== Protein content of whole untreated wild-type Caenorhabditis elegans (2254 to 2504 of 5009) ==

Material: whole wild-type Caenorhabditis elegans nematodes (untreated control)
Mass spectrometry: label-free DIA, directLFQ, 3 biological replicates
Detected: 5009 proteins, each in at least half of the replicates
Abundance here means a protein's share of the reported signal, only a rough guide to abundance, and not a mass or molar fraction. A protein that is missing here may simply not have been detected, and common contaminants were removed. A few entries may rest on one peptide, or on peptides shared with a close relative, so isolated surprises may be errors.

C36B7.6 (Cleft lip and palate transmembrane protein 1 homolog): 25 ppm; cat-4 (GTP cyclohydrolase 1): 25 ppm; CELE_T04F8.3 (Rad60/SUMO-like domain-containing protein): 25 ppm; clec-47 (C-type lectin domain-containing protein): 25 ppm; ttb-1 (Transcription initiation factor IIB): 25 ppm; apm-1 (MHD domain-containing protein): 25 ppm; tag-123 (Transmembrane 9 superfamily member): 25 ppm; cpr-1 (Gut-specific cysteine proteinase): 25 ppm; aps-1 (AP complex subunit sigma): 25 ppm; CELE_Y54G11A.7 (Tetratricopeptide repeat protein 38): 25 ppm; faah-1 (Fatty acid amide hydrolase 1): 25 ppm; ani-1 (Anillin-like protein 1): 24 ppm; ccct-1 (Coiled-coil and C2 domain-containing protein 1-like): 24 ppm; ran-4 (Probable nuclear transport factor 2): 24 ppm; ufbp-1 (DDRGK domain-containing protein 1): 24 ppm; slc-25a18.2 (SLC (SoLute Carrier) homolog): 24 ppm; ugt-19 (glucuronosyltransferase): 24 ppm; ubxn-1 (UBX domain-containing protein 1): 24 ppm; tat-1 (Phospholipid-transporting ATPase tat-1): 24 ppm; C49H3.3 (UPF0642 protein YBL028C): 24 ppm; col-80 (Putative cuticle collagen 80): 24 ppm; exos-1 (Exosome complex component CSL4 homolog): 24 ppm; herc-1 (HECT domain-containing protein): 24 ppm; eppl-1 (Ethanolamine-phosphate phospho-lyase homolog 1): 24 ppm; swsn-4 (SWI/SNF chromatin remodeling complex core catalytic subunit swsn-4): 24 ppm.
sun-1 (Sun domain-containing protein 1): 24 ppm; herd-1 (Helicase sen1): 24 ppm; dnbp-1 (SH3 domain-containing GRB2-like protein): 24 ppm; pdhk-2 (Probable [pyruvate dehydrogenase (acetyl-transferring)] kinase, mitochondrial): 24 ppm; trm-2a (tRNA (uracil(54)-C(5))-methyltransferase): 24 ppm; akt-1 (Serine/threonine-protein kinase akt-1): 24 ppm; CELE_K02E2.7 (Cilia- and flagella-associated protein 251-like): 24 ppm; mrck-1 (Serine/threonine-protein kinase mrck-1): 24 ppm; CELE_F21E9.2 (CX domain-containing protein): 24 ppm; arrd-14 (Arrestin C-terminal-like domain-containing protein): 24 ppm; flad-1 (Probable FAD synthase): 24 ppm; stc-1 (Heat shock 70 kDa protein 13): 24 ppm; klc-2 (Kinesin light chain): 24 ppm; acds-10 (Acyl-CoA dehydrogenase family member 11): 24 ppm; CELE_M05D6.2 (T-complex protein 11-like protein 1): 24 ppm; srp-6 (Serine or cysteine protease inhibitor): 24 ppm; rpn-10 (26S proteasome non-ATPase regulatory subunit 4): 24 ppm; aly-2 (Chromatin target of PRMT1 protein C-terminal domain-containing protein): 24 ppm; C37H5.5 (Nucleolar complex protein 3 homolog): 24 ppm; tiar-2 (RRM domain-containing protein): 24 ppm; F44B9.2 (Uncharacterized protein F44B9.2): 24 ppm; dhrs-4 (Dehydrogenase/reductase SDR family member 4): 24 ppm; pkc-1 (Protein kinase C-like 1B): 24 ppm; CELE_F13D12.5 (Transmembrane protein): 24 ppm; rpn-12 (26S proteasome non-ATPase regulatory subunit 8): 23 ppm.
algn-5 (dolichyl-phosphate beta-glucosyltransferase): 23 ppm; dph-2 (2-(3-amino-3-carboxypropyl)histidine synthase subunit 2): 23 ppm; C01G10.7 (Citramalyl-CoA lyase, mitochondrial): 23 ppm; unc-97 (LIM domain-containing protein unc-97): 23 ppm; CELE_F44E7.9 (Rab5-interacting protein): 23 ppm; sahd-1 (Deoxynucleoside triphosphate triphosphohydrolase sahd-1): 23 ppm; mtm-1 (Phosphatidylinositol-3,5-bisphosphate 3-phosphatase mtm-1): 23 ppm; ari-1.2 (RBR-type E3 ubiquitin transferase): 23 ppm; CELE_F39B2.3 (15-oxoprostaglandin 13-reductase): 23 ppm; exos-3 (Exosome complex component RRP40): 23 ppm; CELE_T13H5.8 (Lipid scramblase CLPTM1L): 23 ppm; rha-1 (ATP-dependent RNA helicase A): 23 ppm; vha-7/vha-5/vha-6/… (V-type proton ATPase 116 kDa subunit a 4): 23 ppm; yars-2 (Tyrosine--tRNA ligase): 23 ppm; CELE_ZK1010.2 (DUF155 domain-containing protein): 23 ppm; clpf-1 (Protein clpf-1): 23 ppm; CELE_Y17G7B.12 (RNA exonuclease 4): 23 ppm; sar-1 (Small COPII coat GTPase SAR1): 23 ppm; dad-1 (Dolichyl-diphosphooligosaccharide--protein glycosyltransferase subunit dad-1): 23 ppm; cee-1 (Conserved Edge Expressed protein): 23 ppm; hoe-1 (Zinc phosphodiesterase ELAC protein 2 homolog): 23 ppm; gcsh-2 (Glycine cleavage system H protein): 23 ppm; coq-1 (All trans-polyprenyl-diphosphate synthase PDSS1): 23 ppm; gpx-1/gpx-2 (Glutathione peroxidase 1): 23 ppm; CELE_F33A8.4 (CTCHY-type domain-containing protein): 23 ppm.
crh-2 (CREB homolog crh-2): 23 ppm, found in 2 of 3; hpo-40 (Hypersensitive to pore-forming toxin protein 40): 23 ppm; pgp-1 (Multidrug resistance protein pgp-1): 23 ppm; ndua-13 (NADH dehydrogenase [ubiquinone] 1 alpha subcomplex subunit 13): 23 ppm; ubql-1 (Ubiquilin): 23 ppm; asps-1 (TUG ubiquitin-like domain-containing protein): 23 ppm; CELE_R166.2 (Cleft lip and palate transmembrane protein 1 homolog): 23 ppm; mrps-23 (Small ribosomal subunit protein mS23): 23 ppm; CELE_F52C12.6 (non-specific serine/threonine protein kinase): 23 ppm; CELE_Y41E3.7 (Golgi resident protein GCP60): 23 ppm; C44C10.9 (CX domain-containing protein): 23 ppm; CELE_Y105C5A.8 (DUF19 domain-containing protein): 23 ppm; CELE_Y38E10A.17 (DUF3945 domain-containing protein): 23 ppm; sgt-1 (SGTA homodimerisation domain-containing protein): 22 ppm; cogc-4 (Conserved oligomeric Golgi complex subunit 4): 22 ppm; dhs-20 (Retinol dehydrogenase 7): 22 ppm; nrf-5 (Nose resistant to fluoxetine protein 5): 22 ppm; lmd-3 (Oxidation resistance protein 1): 22 ppm; CELE_M01F1.4 (Transmembrane protein 245): 22 ppm; tep-1 (TEP1-F): 22 ppm; ubr-1 (E3 ubiquitin-protein ligase ubr-1): 22 ppm; lst-4 (Sorting nexin lst-4): 22 ppm; F53E10.6 (RRP15-like protein): 22 ppm; W03F9.1 (Zinc finger protein ZPR1 homolog): 22 ppm; ero-1 (Endoplasmic reticulum oxidoreductin-1): 22 ppm.
mrps-18a (28S ribosomal protein S18a, mitochondrial): 22 ppm; srap-1 (Apple domain-containing protein): 22 ppm; CELE_F53E4.1 (Kelch domain-containing protein 3): 22 ppm; snr-6 (Probable small nuclear ribonucleoprotein E): 22 ppm; ppgn-1 (AAA+ ATPase domain-containing protein): 22 ppm; kdin-1 (KAP NTPase domain-containing protein): 22 ppm; spon-1 (Spondin-1): 22 ppm; CELE_Y54F10AL.1 (GDT1 family protein): 22 ppm; hrg-10 (DUF833-domain-containing protein): 22 ppm; T23D8.3 (Protein LTV1 homolog): 22 ppm; rab-6.2 (Ras-related protein rab-6.2): 22 ppm; unc-68 (Ryanodine receptor): 22 ppm; CELE_T24A6.20 (YitH/HolE acetyltransferase (GNAT) domain-containing protein): 22 ppm; CELE_F29B9.1 (Protein-lysine N-methyltransferase CELE_F29B9.1): 22 ppm; dnj-2 (DnaJ homolog dnj-2): 22 ppm; ehbp-1 (EH domain-binding protein 1): 22 ppm; CELE_F17A9.5 (NADH:flavin oxidoreductase/NADH oxidase N-terminal domain-containing protein): 22 ppm; cdo-1 (Cysteine dioxygenase 1): 22 ppm; cox-14 (Cytochrome c oxidase assembly factor 3): 22 ppm; klp-18 (Kinesin motor domain-containing protein): 22 ppm; pes-8 (Patterned Expression Site): 21 ppm; CELE_Y57G11C.43 (Protein KTI12 homolog): 21 ppm; CELE_DC2.5 (DeHydrogenases, Short chain): 21 ppm; bas-1 (Aromatic-L-amino-acid decarboxylase): 21 ppm; CELE_Y54F10AR.2 (Mitochondrial genome maintenance exonuclease 1): 21 ppm.
hmp-1 (Alpha-catenin-like protein hmp-1): 21 ppm; nspg-13 (DUF19 domain-containing protein): 21 ppm; CELE_T10G3.3 (Abnormal cell migration protein 18-like fibronectin type I domain-containing protein): 21 ppm; sfa-1 (Branchpoint-bridging protein): 21 ppm; ift-139 (Tetratricopeptide repeat protein 21 homolog): 21 ppm; morc-1 (ATPase morc-1): 21 ppm; C27F2.4 (Methyltransferase BUD23): 21 ppm; mex-5 (Zinc finger protein mex-5): 21 ppm; CELE_T28D6.7 (START domain-containing protein 10): 21 ppm; F10C2.4 (DNA polymerase delta catalytic subunit): 21 ppm; dnj-25 (J domain-containing protein): 21 ppm; C10G8.8 (HABP4_PAI-RBP1 domain-containing protein): 21 ppm; vha-16 (V-type proton ATPase subunit): 21 ppm; sftb-6 (Splicing factor 3B subunit 6-like protein): 21 ppm; ddx-10 (ATP-dependent RNA helicase): 21 ppm; CELE_T21B6.3 (Apple domain-containing protein): 21 ppm; svh-2 (Tyrosine-protein kinase receptor svh-2): 21 ppm; uri-1 (Unconventional prefoldin RPB5 interactor): 21 ppm; pycr-4 (Putative pyrroline-5-carboxylate reductase 4): 21 ppm; glod-4 (Glyoxalase 1): 21 ppm; cfim-2 (RRM domain-containing protein): 21 ppm; ppfr-1 (Serine/threonine-protein phosphatase 4 regulatory subunit 1): 21 ppm; clec-1 (C-type lectin domain-containing protein): 21 ppm; obr-4 (Oxysterol-binding protein): 21 ppm; sut-2 (Zinc finger CCCH domain-containing protein 14): 21 ppm.
pud-1.2 (Up-regulated in Daf-2 domain-containing protein): 21 ppm; CELE_R09F10.1 (Papain family cysteine protease): 21 ppm; lias-1 (Lipoyl synthase, mitochondrial): 21 ppm; hpo-32 (Remorin_C domain-containing protein): 21 ppm; scyl-1 (Protein kinase domain-containing protein): 21 ppm; exos-4.2 (Exoribonuclease phosphorolytic domain-containing protein): 21 ppm; CELE_R102.2 (DUF4440 domain-containing protein): 20 ppm; cyn-4 (Peptidyl-prolyl cis-trans isomerase 4): 20 ppm; C51E3.9 (Methyltransf_11 domain-containing protein): 20 ppm; CELE_F49C12.12 (Ribonuclease kappa): 20 ppm; wdfy-2 (WD repeat and FYVE domain-containing protein 2): 20 ppm; mrpl-58 (Large ribosomal subunit protein mL62): 20 ppm; CELE_F17B5.1 (protein-disulfide reductase): 20 ppm; C44B7.7 (gamma-glutamylcyclotransferase): 20 ppm; cri-3 (Conserved regulator of innate immunity protein 3): 20 ppm; cox-18 (Cytochrome OXidase assembly protein): 20 ppm; vars-1 (valine--tRNA ligase): 20 ppm; CELE_K03B4.1 (Seryl-tRNA synthetase): 20 ppm; CELE_F22B8.7 (MOSC domain-containing protein): 20 ppm; nspg-9 (DUF19 domain-containing protein): 20 ppm; CELE_K08F4.3 (Translocon-associated protein subunit beta): 20 ppm; ndua-7 (NADH dehydrogenase [ubiquinone] 1 alpha subcomplex subunit 7): 20 ppm; aqp-8 (Aquaporin-9): 20 ppm; set-18 (Histone-lysine N-methyltransferase set-18): 20 ppm; lsm-7 (U6 snRNA-associated Sm-like protein LSm7): 20 ppm.
cgp-1 (GTP-binding protein cgp-1): 20 ppm; rsr-2 (SRRM2 protein homolog rsr-2): 20 ppm; ugt-16 (UDP-glucuronosyltransferase): 20 ppm; CELE_F20D6.11 (Rieske domain-containing protein): 20 ppm; mlst-8 (Target of rapamycin complex subunit lst8): 20 ppm; eea-1 (EEA1): 20 ppm; T20B12.3 (Uncharacterized protein T20B12.3): 20 ppm; CELE_K07A1.17 (Uncharacterized protein): 20 ppm; fcp-1 (RNA polymerase II subunit A C-terminal domain phosphatase): 20 ppm; sec-16A.1 (Protein transport protein sec-16A.1): 20 ppm; CELE_Y53G8AR.6 (SAP domain-containing protein): 20 ppm; acl-7 (Dihydroxyacetone phosphate acyltransferase): 20 ppm; pqn-83 (CX domain-containing protein): 20 ppm; dnj-30 (J domain-containing protein): 20 ppm; mrps-25 (Small ribosomal subunit protein mS25): 20 ppm; CELE_F56C9.10 (BCAS3 WD40 domain-containing protein): 20 ppm; tag-297 (ShKT domain-containing protein): 20 ppm; C30H6.8 (protein-disulfide reductase): 20 ppm; lipl-5 (Lipase lipl-5): 20 ppm; ger-1 (GDP-L-fucose synthase): 20 ppm; eif-2bdelta (Translation initiation factor eIF2B subunit delta): 20 ppm; CELE_F20D1.3 (Protein Skeletor): 20 ppm; lim-8 (PDZ domain-containing protein): 20 ppm; F45G2.8 (Mitochondrial import inner membrane translocase subunit tim-16): 20 ppm; nemp-1 (Nuclear envelope integral membrane protein): 20 ppm.
gst-35 (glutathione transferase): 20 ppm; hmgs-1 (Hydroxymethylglutaryl-CoA synthase): 20 ppm; prp-9 (Matrin-type domain-containing protein): 20 ppm; cyp-34a8 (CYtochrome P450 family): 19 ppm; pabp-2 (RRM domain-containing protein): 19 ppm; cpf-1 (Cleavage stimulation factor 50 kDa subunit): 19 ppm; miro-1 (Mitochondrial Rho GTPase 1): 19 ppm; C01G10.9 (Methylthioribose-1-phosphate isomerase): 19 ppm; ppat-1 (Amidophosphoribosyltransferase): 19 ppm; egal-1 (Egalitarian protein homolog): 19 ppm; rig-4 (Protein sidekick homolog): 19 ppm; kin-36 (Protein kinase domain-containing protein): 19 ppm; dhs-31 (C-factor): 19 ppm; pqn-89 (Prion-like-(Q/N-rich)-domain-bearing protein): 19 ppm; CELE_F28B3.10 (Chloride channel protein CLC-d): 19 ppm; cerk-1 (Ceramide kinase 1): 19 ppm; comt-3 (Catechol O-methyltransferase domain-containing protein 1): 19 ppm; rsp-4 (Probable splicing factor, arginine/serine-rich 4): 19 ppm; CELE_F09E5.11 (Transmembrane protein 199): 19 ppm; rpn-11 (26S proteasome non-ATPase regulatory subunit 14): 19 ppm; mog-4 (Probable pre-mRNA-splicing factor ATP-dependent RNA helicase mog-4): 19 ppm; Y17G7B.18 (Probable RNA methyltransferase Y17G7B.18): 19 ppm; col-93 (Nematode cuticle collagen N-terminal domain-containing protein): 19 ppm; mrpl-51 (Large ribosomal subunit protein mL51): 19 ppm; chil-10 (GH18 domain-containing protein): 19 ppm.
CELE_F25B4.7 (ADP/ATP translocase): 19 ppm; repo-1 (Splicing factor 3A subunit 2): 19 ppm; srdh-1 (L-serine deaminase): 19 ppm; B0024.4 (CUB_2 domain-containing protein): 19 ppm; casc-3 (Protein CASC3): 19 ppm; slc-30a9 (Proton-coupled zinc antiporter SLC30A9, mitochondrial): 19 ppm; sup-26 (RRM domain-containing protein): 19 ppm; gck-3 (Germinal center kinase 3): 19 ppm; inx-8 (Innexin-8): 19 ppm; dhp-2 (Dihydropyrimidinase 2): 19 ppm; CELE_Y82E9BR.16 (Major facilitator superfamily (MFS) profile domain-containing protein): 19 ppm; cfp-1 (CXXC-type zinc finger protein 1): 19 ppm; C48E7.1 (Uncharacterized protein): 19 ppm; CELE_F28E10.1 (Flocculation protein FLO11-like): 19 ppm; pcp-5 (Prolyl carboxy peptidase like protein 5): 19 ppm; npl-4.1/npl-4.2 (Nuclear protein localization protein 4 homolog 1): 19 ppm; CELE_R10H10.3 (CUB domain-containing protein): 19 ppm; sec-22 (Vesicle-trafficking protein SEC22b): 19 ppm; nekl-3 (Serine/threonine-protein kinase nekl-3): 19 ppm; qdpr-1 (Dihydropteridine reductase): 18 ppm; scc-3 (Cohesin subunit scc-3): 18 ppm; CELE_Y87G2A.19 (LITAF domain-containing protein): 18 ppm; B0495.5 (Uncharacterized protein B0495.5): 18 ppm; twnk-1 (SF4 helicase domain-containing protein): 18 ppm; faah-3 (Amidase domain-containing protein): 18 ppm.
mtx-2 (Metaxin-2 homolog): 18 ppm.